## Skil, Ski-like protein in Mus musculus

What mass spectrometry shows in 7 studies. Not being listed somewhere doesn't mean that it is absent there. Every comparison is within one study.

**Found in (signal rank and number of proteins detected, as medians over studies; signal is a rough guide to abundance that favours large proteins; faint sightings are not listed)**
* Hepa 1-6 cells; no. 4000 of 7800 (1 study)
* Th2 cells; no. 4800 of 7200 (1 study)
* CD8+ T cells; no. 5500 of 7900 (1 study)

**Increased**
* CD3/CD28 stimulation for 48 h vs not stimulated, Foxk1 knockout [CD8+ T cells from wild-type mice]: 1.7x (n=4)
* LPS (24 h) vs untreated, in wild type cells [immortalized adult-derived mouse microglial (IMG) cells]: 1.9x (n=3)
* wild-type Citrobacter rodentium infection vs uninfected [intestinal epithelial cells isolated from the colon of mice]: 1.4x (n=2)

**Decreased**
* Compound 27 Elovl1 inhibitor (7 days) vs vehicle [membrane fraction of bone marrow cells from INR leukemic mice co-cultured with bone marrow endothelial cells]: 1.7x (n=3)